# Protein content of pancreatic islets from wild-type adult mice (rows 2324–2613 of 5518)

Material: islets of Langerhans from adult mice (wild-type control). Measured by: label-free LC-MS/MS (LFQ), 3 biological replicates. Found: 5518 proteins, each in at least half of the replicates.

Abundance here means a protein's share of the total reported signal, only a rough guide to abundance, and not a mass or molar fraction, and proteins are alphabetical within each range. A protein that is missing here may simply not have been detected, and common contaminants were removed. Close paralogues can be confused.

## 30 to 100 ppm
* A2BFA6
* Abcf2 [Q99LE6]
* Abhd16a [Q9Z1Q2]
* Acaca [Q5SWU9]
* Acbd5 [Q5XG73]
* Acot13 [Q9CQR4]
* Acyp2 [P56375]
* Add3 [Q9QYB5]
* Adpgk [Q8VDL4]
* Agpat1 [O35083]
* Akr1c13 [Q8VC28]
* Akr1c14 [Q91WT7]
* Aldh1b1 [Q9CZS1]
* Amt [Q8CFA2]
* Ankhd1 [E9PUR0]
* Apip [Q9WVQ5]
* Appl1 [Q8K3H0]
* Aprt [P08030]
* Arhgef1 [Q61210]
* Arhgef2 [Q60875]
* Arhgef7 [Q9ES28]
* Armcx2 [Q6A058]
* Asph [Q8BSY0]
* Atad1 [Q9D5T0]
* Atp2b4 [Q6Q477]
* Atp5mk [Q78IK2]
* Atp6ap2 [Q9CYN9]
* Atp9a [O70228]
* Aven [Q9D9K3]
* Bckdha [P50136]
* Bckdhb [Q6P3A8]
* Bzw2 [Q91VK1]
* Ca8 [P28651]
* Cab39 [Q06138]
* Camk2d [Q6PHZ2]
* Cc2d1b [Q8BRN9]
* Ccs [Q9WU84]
* Ccz1 [Q8C1Y8]
* Cdc40 [Q9DC48]
* Cdc42bpb [Q7TT50]
* Cdh13 [Q9WTR5]
* Cdipt [Q8VDP6]
* Cep131 [Q62036]
* Cers2 [Q924Z4]
* Cert1 [Q9EQG9]
* Cetn2 [Q9R1K9]
* Cfl2 [P45591]
* Chchd4 [Q8VEA4]
* Clcc1 [Q99LI2]
* Clns1a [Q61189]
* Cluh [Q5SW19]
* Clybl [Q8R4N0]
* Coa7 [Q921H9]
* Cog6 [Q8R3I3]
* Cog8 [Q9JJA2]
* Commd8 [Q9CZG3]
* Cops7b [Q8BV13]
* Coro2b [Q8BH44]
* Csnk2a2 [O54833]
* Cygb [Q9CX80]
* Dad1 [P61804]
* Dctn4 [Q8CBY8]
* Dctn6 [Q9WUB4]
* Ddx50 [Q99MJ9]
* Dennd10 [Q9D8N2]
* Dhx29 [Q6PGC1]
* Dnajb4 [Q9D832]
* Dnajc8 [Q6NZB0]
* Dpm3 [Q9D1Q4]
* Dsg2 [O55111]
* Dtd2 [Q8BHA3]
* Dusp23 [Q6NT99]
* Eef1a2 [P62631]
* Eefsec [Q9JHW4]
* Eif2b1 [Q99LC8]
* Eif2d [Q61211]
* Elp2 [Q91WG4]
* Eml1 [Q05BC3]
* Endod1 [Q8C522]
* Enpp5 [Q9EQG7]
* Eny2 [Q9JIX0]
* Eps15 [P42567]
* Erc1 [Q99MI1]
* Exoc5 [Q3TPX4]
* Exoc8 [Q6PGF7]
* F13a1 [Q8BH61]
* Fam136a [Q9CR98]
* Fam169a [Q5XG69]
* Fcsk [Q7TMC8]
* Fen1 [P39749]
* Flot2 [Q60634]
* Fndc3b [Q6NWW9]
* Fnta [Q61239]
* Fxr1 [Q61584]
* Fxyd6 [Q9D164]
* G6pc2 [Q9Z186]
* Galk2 [Q68FH4]
* Gar1 [Q9CY66]
* Gatd1 [Q8BFQ8]
* Gch1 [Q05915]
* Gclc [P97494]
* Gigyf2 [Q6Y7W8]
* Glyr1 [Q922P9]
* Gmpr2 [Q99L27]
* Gnai3 [Q9DC51]
* Gnaz [O70443]
* Gne [Q91WG8]
* Gnpnat1 [Q9JK38]
* Gosr1 [O88630]
* Gprin3 [Q8BWS5]
* Gpx3 [P46412]
* Grk2 [Q99MK8]
* Gsta4 [P24472]
* Gtf2b [P62915]
* Gtpbp1 [O08582]
* H2aj/Hist1h2af/H2ac15/… [Q8R1M2]
* H6pd [Q8CFX1]
* Heatr5b [Q8C547]
* Hopx [Q8R1H0]
* Hspa12a [Q8K0U4]
* Hspb8 [Q9JK92]
* Inmt [P40936]
* Ints1 [Q6P4S8]
* Ints3 [Q7TPD0]
* Ist1 [Q9CX00]
* Itfg1 [Q99KW9]
* Itga1 [Q3V3R4]
* Itga3 [Q62470]
* Itm2c [Q91VK4]
* Jagn1 [Q5XKN4]
* Jak1 [P52332]
* Kiaa0319l [Q8K135]
* Kiaa2013 [Q91X21]
* Kpna2 [P52293]
* Kpna4 [O35343]
* Kpna6 [O35345]
* Kras [P32883]
* Kyat3 [Q71RI9]
* Lamb2 [Q61292]
* Larp4 [Q8BWW4]
* Larp4b [Q6A0A2]
* Lims1 [Q99JW4]
* Lpgat1 [Q91YX5]
* Lrrc40 [Q9CRC8]
* Lss [Q8BLN5]
* Ltn1 [Q6A009]
* Lysmd2 [Q9D7V2]
* Lzic [Q8K3C3]
* Magoh/Magohb [P61327]
* Mat2b [Q99LB6]
* Mcrip1 [Q3UGS4]
* Mcu [Q3UMR5]
* Mindy1 [Q76LS9]
* Mix23 [Q8R3Q6]
* Mlycd [Q99J39]
* Morf4l2 [Q9R0Q4]
* Mpp2 [Q9WV34]
* Msra [Q9D6Y7]
* Msrb2 [Q78J03]
* Mt2 [P02798]
* Mtfr1l [Q9CWE0]
* Mtx1 [P47802]
* Myo1d [Q5SYD0]
* Naa25 [Q8BWZ3]
* Ncoa5 [Q91W39]
* Ndrg3 [Q9QYF9]
* Nedd8 [P29595]
* Nudcd1 [Q6PIP5]
* Nufip2 [Q5F2E7]
* Nup155 [Q99P88]
* Nup50 [Q9JIH2]
* Ogfr [Q99PG2]
* Osbpl8 [B9EJ86]
* Otc [P11725]
* Oxr1 [Q4KMM3]
* Parn [Q8VDG3]
* Pcna [P17918]
* Pdlim7 [Q3TJD7]
* Pelo [Q80X73]
* Pklr [P53657]
* Pkp2 [Q9CQ73]
* Pla2g12a [Q9EPR2]
* Pla2g15 [Q8VEB4]
* Pml [Q60953]
* Pmpcb [Q9CXT8]
* Pofut2 [Q8VHI3]
* Poldip3 [Q8BG81]
* Polr2b [Q8CFI7]
* Ppif [Q99KR7]
* Ppl [Q9R269]
* Ppp2ca [P63330]
* Ppp6r1 [Q7TSI3]
* Prepl [Q8C167]
* Prkab1 [Q9R078]
* Prkcb [P68404]
* Prom1 [O54990]
* Prpf3 [Q922U1]
* Prrc2b [F8WHT3]
* Psme3ip1 [Q91WE2]
* Psph [Q99LS3]
* Ptges2 [Q8BWM0]
* Pts [Q9R1Z7]
* Purb [O35295]
* Q8VE95 UPF0598 protein C8orf82 homolog
* Rab35 [Q6PHN9]
* Rabep2 [Q91WG2]
* Rabggta [Q9JHK4]
* Rad21 [Q61550]
* Rasgrf2 [P70392]
* Rbm17 [Q8JZX4]
* Rbm26 [Q6NZN0]
* Rbpms [Q9WVB0]
* Rcc1 [Q8VE37]
* Reps1 [O54916]
* Reps2 [Q80XA6]
* Rhot1 [Q8BG51]
* Rmdn3 [Q3UJU9]
* RO60 [O08848]
* Rph3al [Q768S4]
* Rpl22l1 [Q9D7S7]
* Rwdd1 [Q9CQK7]
* S100a4 [P07091]
* S100a9 [P31725]
* Sbds [P70122]
* Scrib [Q80U72]
* Scrn2 [Q8VCA8]
* Sdr39u1 [Q5M8N4]
* Sephs2 [P97364]
* Setd7 [Q8VHL1]
* Sf3a2 [Q62203]
* Sfxn2 [Q925N2]
* Sgsm3 [Q8VCZ6]
* Slc25a10 [Q9QZD8]
* Slc27a4 [Q91VE0]
* Slc33a1 [Q99J27]
* Slc39a7 [Q31125]
* Smchd1 [Q6P5D8]
* Snrpb2 [Q9CQI7]
* Snrpd1 [P62315]
* Spart [Q8R1X6]
* Specc1l [Q2KN98]
* Srsf10 [Q9R0U0]
* Stam [P70297]
* Stambp [Q9CQ26]
* Strn [O55106]
* Stub1 [Q9WUD1]
* Stx6 [Q9JKK1]
* Stx8 [O88983]
* Stxbp2 [Q64324]
* Sub1 [P11031]
* Sult1d1 [Q3UZZ6]
* Surf6 [P70279]
* Synj1 [Q8CHC4]
* Synj2bp [Q9D6K5]
* Sytl1 [Q99N80]
* Tbl1x [Q9QXE7]
* Tent5a [D3Z5S8]
* Th [P24529]
* Tha1 [Q6XPS7]
* Timm8a1 [Q9WVA2]
* Tmem109 [Q3UBX0]
* Tmem163 [Q8C996]
* Tmem87a [Q8BXN9]
* Tmod3 [Q9JHJ0]
* Tmx4 [Q8C0L0]
* Tnpo3 [Q6P2B1]
* Tor1b [Q9ER41]
* Tpk1 [Q9R0M5]
* Trappc13 [Q3TIR1]
* Trip12 [G5E870]
* Trnt1 [Q8K1J6]
* Tspan6 [O70401]
* Tsr2 [Q8C8T8]
* Tssc4 [Q9JHE7]
* Tst [P52196]
* Tubb4a [Q9D6F9]
* U2surp [Q6NV83]
* Ube2f [Q9CY34]
* Ugt1a6/Ugt1a9/Ugt1a2/… [Q64435]
* Ugt2b34 [Q8K154]
* Usp16 [Q99LG0]
* Vamp7 [P70280]
* Vkorc1l1 [Q6TEK5]
* Vps33b [P59016]
* Vps35l [Q8BWQ6]
* Wbp11 [Q923D5]
* Xdh [Q00519]
* Yy1/Yy2 [Q00899]
* Znf326 [O88291]
* Znf330 [Q922H9]